Arabidopsis thaliana Core-2/I-branching beta-1,6-N-acetylglucosaminyltransferase family protein (At3g24040)

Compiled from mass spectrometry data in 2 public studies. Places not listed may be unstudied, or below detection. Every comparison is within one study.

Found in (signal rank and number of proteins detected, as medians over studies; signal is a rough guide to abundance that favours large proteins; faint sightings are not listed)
* whole plant [#5800 of 10000 (1 study)]

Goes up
* seeds of Arabidopsis thaliana accession Col-0 | imbibed (48 h) vs after-ripened seeds, monosomal fraction | 8.8-fold (n=3)

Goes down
* seeds of Arabidopsis thaliana accession Cvi-0 vs seeds of Arabidopsis thaliana accession Col-0 | Cvi-0 vs Col-0, imbibed seeds, monosomal fraction | 14-fold (n=3)